**long-chain-fatty-acid--CoA ligase (5566981) in Aedes aegypti**

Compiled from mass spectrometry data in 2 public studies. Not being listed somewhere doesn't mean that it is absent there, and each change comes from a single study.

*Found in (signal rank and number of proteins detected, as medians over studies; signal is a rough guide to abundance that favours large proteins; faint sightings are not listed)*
* testis (Aedes aegypti with Wolbachia pipientis): no. 250 of 2400 (1 study)
* embryo (Aedes aegypti with Wolbachia pipientis): no. 170 of 1000 (1 study)
* larva: no. 230 of 860 (1 study)